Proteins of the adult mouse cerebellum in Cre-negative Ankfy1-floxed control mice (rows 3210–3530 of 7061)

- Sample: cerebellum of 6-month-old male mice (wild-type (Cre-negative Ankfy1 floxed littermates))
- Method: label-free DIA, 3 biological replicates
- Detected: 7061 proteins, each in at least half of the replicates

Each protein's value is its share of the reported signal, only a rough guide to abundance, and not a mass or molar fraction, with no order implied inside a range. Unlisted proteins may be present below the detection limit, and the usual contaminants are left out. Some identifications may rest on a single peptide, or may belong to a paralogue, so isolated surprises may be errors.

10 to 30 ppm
Gene,Accession
Aagab,Q8R2R3
Abca2,P41234
Abcb9,Q9JJ59
Abcf2,Q99LE6
Acy3,Q91XE4
Adgrb1,Q3UHD1
Adi1,Q99JT9
Agpat4,Q8K4X7
Akt1,P31750
Akt2,Q60823
Alg5,Q9DB25
Anapc13,Q8R034
Ankrd40,Q5SUE8
Ankrd46,Q8BTZ5
Ano8,Q6PB70
Aplp1,Q03157
Arfgef3,Q3UGY8
Arhgap21,Q6DFV3
Arhgap35,Q91YM2
Arhgef1,Q61210
Arih1,Q9Z1K5
Arl6,O88848
Armc8,Q9DBR3
Armcx3,Q8BHS6
Ash2l,Q91X20
Atg5,Q99J83
Atp13a1,Q9EPE9
Atp1a4,Q9WV27
Bag4,Q8CI61
Borcs7,Q9CRC6
Brinp1,Q920P3
C1qb,P14106
C2cd5,Q7TPS5
Cars2,Q8BYM8
Casq2,O09161
Cc2d1a,Q8K1A6
Ccny,Q8BGU5
Cda,P56389
Cdh4,P39038
Celf1,P28659
Celf4,Q7TSY6
Cep170b,Q80U49
Cert1,Q9EQG9
Cfap418,Q3UJP5
Cldnd1,Q9CQX5
Clvs2,Q8BG92
Cmtr1,Q9DBC3
Cnot10,Q8BH15
Cnot3,Q8K0V4
Cnpy3,Q9DAU1
Col18a1,P39061
Col1a2,Q01149
Commd10,Q8JZY2
Commd3,Q63829
Coq6,Q8R1S0
Cpeb4,Q7TN98
Cpt1c,Q8BGD5
Crbn,Q8C7D2
Csk,P41241
Cstf2,Q8BIQ5
Cstf2t,Q8C7E9
Ctu2,Q3U308
Cuedc2,Q9CXX9
Cyp51a1,Q8K0C4
D17h6s53e,Q9Z1R4
Dcun1d1,Q9QZ73
Ddx21,Q9JIK5
Des,P31001
Desi1,Q9CQT7
Dgkq,Q6P5E8
Dhx30,Q99PU8
Dido1,Q8C9B9
Dnajc19,Q9CQV7
Dnajc9,Q91WN1
Dock1,Q8BUR4
Dpf3,P58269
Dpy30,Q99LT0
Dr1,Q91WV0
Drap1,Q9D6N5
Dyrk1a,Q61214
Ecsit,Q9QZH6
Efr3a,Q8BG67
Ehd4,Q9EQP2
Eif2b1,Q99LC8
Elmod2,Q8BGF6
Emc10,Q3TAS6
Esyt2,Q3TZZ7
Ethe1,Q9DCM0
Evl,P70429
Exoc5,Q3TPX4
Fads1,Q920L1
Fam114a2,Q8VE88
Fbxo6,Q9QZN4
Fcsk,Q7TMC8
Fdx2,Q9CPW2
Flii,Q9JJ28
Fmn2,Q9JL04
Folh1,O35409
Frg1,P97376
Gabrd,P22933
Gba2,Q69ZF3
Gca,Q8VC88
Gfm1,Q8K0D5
Gga3,Q8BMI3
Glce,Q9EPS3
Gmds,Q8K0C9
Golph3,Q9CRA5
Golt1b,Q9CR60
Gopc,Q8BH60
Gpcpd1,Q8C0L9
Gprin3,Q8BWS5
Grin2c,Q01098
Gtf3c4,Q8BMQ2
Gtpbp1,O08582
H2ac20,Q64523
Habp4,Q9JKS5
Haghl,Q9DB32
Hbs1l,Q69ZS7
Hectd1,Q69ZR2
Hexa,P29416
Hikeshi,Q9DD02
Hsd3b6,O35469
Hspa12b,Q9CZJ2
Hspa13,Q8BM72
Ik,Q9Z1M8
Irgq,Q8VIM9
Jak1,P52332
Jam2,Q9JI59
Khdrbs2,Q9WU01
Lama5,Q61001
Lamtor1,Q9CQ22
Lamtor2,Q9JHS3
Larp7,Q05CL8
Lars2,Q8VDC0
Lbr,Q3U9G9
Lcp1,Q61233
Lmtk3,Q5XJV6
Lpcat3,Q91V01
Lrba,Q9ESE1
Lrsam1,Q80ZI6
Lztfl1,Q9JHQ5
Map3k3,Q61084
Mapk6,Q61532
Mb21d2,Q8C525
Mboat2,Q8R3I2
Mlc1,Q8VHK5
Mmab,Q9D273
Mms19,Q9D071
Mob2,Q8VI63
Mocs2,Q9Z224
Mogs,Q80UM7
Mon1a,Q6PDG8
Mrpl22,Q8BU88
Mrps28,Q9CY16
Mrps30,Q9D0G0
Mrs2,Q5NCE8
Mtatp6,P00848
Mtfr1l,Q9CWE0
Mtrex,Q9CZU3
Mxra7,Q9CZH7
Naa50,Q6PGB6
Nars2,Q8BGV0
Ndel1,Q9ERR1
Ndor1,A2AI05
Necab2,Q91ZP9
Neo1,P97798
Nol3,Q9D1X0
Nr3c1,P06537
Nrbp1,Q99J45
Nsun2,Q1HFZ0
Ntaq1,Q80WB5
Nudt16,Q6P3D0
Nudt9,Q8BVU5
Nup155,Q99P88
Nup54,Q8BTS4
Nup58,Q8R332
Nup85,Q8R480
Nwd2,Q6P5U7
Nxf1,Q99JX7
Odr4,Q4PJX1
Osbp2,Q5QNQ6
Ostf1,Q62422
Otud6b,Q8K2H2
Oxa1l,Q8BGA9
P33monox,Q9DBN4
Parp1,P11103
Pcmtd1,P59913
Pde4d,Q01063
Pdk1,Q8BFP9
Pex14,Q9R0A0
Phka1,P18826
Phkg2,Q9DB30
Phyhd1,Q9DB26
Phykpl,Q8R1K4
Pi4k2a,Q2TBE6
Pin4,Q9CWW6
Pitpnm2,Q6ZPQ6
Pitpnm3,Q3UHE1
Pkia,P63248
Plgrkt,Q9D3P8
Pnpla8,Q8K1N1
Pnpt1,Q8K1R3
Polr2a,P08775
Polr2c,P97760
Ppl,Q9R269
Ppm1e,Q80TL0
Ppp1r16b,Q8VHQ3
Ppp1r21,Q3TDD9
Ppp1r8,Q8R3G1
Ppp4c,P97470
Ppp4r4,Q8C0Y0
Ppp6r3,Q922D4
Prpf3,Q922U1
Prrt3,Q6PE13
Ptbp1,P17225
Ptpn1,P35821
Ptpn12,P35831
Ptprr,Q62132
Ptrhd1,D3Z4S3
Rab37,Q9JKM7
Rabep1,O35551
Ralbp1,Q62172
Rbsn,Q80Y56
Retreg2,Q6NS82
Rhog,P84096
Rmdn1,Q9DCV4
Rnf114,Q9ET26
Rnf126,Q91YL2
Rnf2,Q9CQJ4
Rpa1,Q8VEE4
Rpe,Q8VEE0
Rptor,Q8K4Q0
Rwdd4,Q9CPR1
S100a16,Q9D708
Sacs,Q9JLC8
Sarm1,Q6PDS3
Scfd1,Q8BRF7
Scn1a,A2APX8
Scn2b,Q56A07
Scrn2,Q8VCA8
Sdcbp,O08992
Sdhc,Q9CZB0
Sec16a,E9QAT4
Septin9,Q80UG5
Serpina1c,Q00896
Sez6l,Q6P1D5
Sf3b5,Q923D4
Sgsm1,Q8BPQ7
Shfl,Q8CAK3
Sike1,Q9CPR7
Skic8,Q9ERF3
Slc23a2,Q9EPR4
Slc29a1,Q9JIM1
Slc39a12,Q5FWH7
Slc7a10,P63115
Slc9a7,Q8BLV3
Sltm,Q8CH25
Snx16,Q8C080
Spata2,Q8K004
Spcs2,Q9CYN2
Specc1,Q5SXY1
Spg7,Q3ULF4
Spred2,Q924S7
Srgap1,Q91Z69
Stat1,P42225
Stat5b,P42232
Stk38l,Q7TSE6
Strn4,P58404
Supv3l1,Q80YD1
Synrg,Q5SV85
Syt3,O35681
Tanc1,Q0VGY8
Tbc1d24,Q3UUG6
Tbc1d4,Q8BYJ6
Tbcc,Q8VCN9
Tbl1x,Q9QXE7
Tbrg4,Q91YM4
Terf2ip,Q91VL8
Tfcp2,Q9ERA0
Thnsl2,Q80W22
Thoc1,Q8R3N6
Thoc2,B1AZI6
Thoc3,Q8VE80
Timm17b,Q9Z0V7
Tk2,Q9R088
Tkfc,Q8VC30
Tmem143,Q8VD26
Tmem258,P61166
Tmem9,Q9CR23
Tpm2,P58774
Trappc13,Q3TIR1
Trmt61a,Q80XC2
Trpm1,Q2TV84
Trrap,Q80YV3
Tsc2,Q61037
Ttr,P07309
Tubgcp2,Q921G8
Tusc3,Q8BTV1
Txndc9,Q9CQ79
Uba6,Q8C7R4
Ube2d1,P61080
Ube2j1,Q9JJZ4
Ubr1,O70481
Ubxn7,Q6P5G6
Ufl1,Q8CCJ3
Usp10,P52479
Usp47,Q8BY87
Vipas39,Q8BGQ1
Vldlr,P98156
Vma21,Q78T54
Vps33b,P59016
Washc3,Q9CR27
Washc4,Q3UMB9
Washc5,Q8C2E7
Wdr77,Q99J09
Xpo5,Q924C1
Xrn2,Q9DBR1
Ybx1,P62960
Zbtb8os,Q505B7
Zfyve1,Q810J8
Znf326,O88291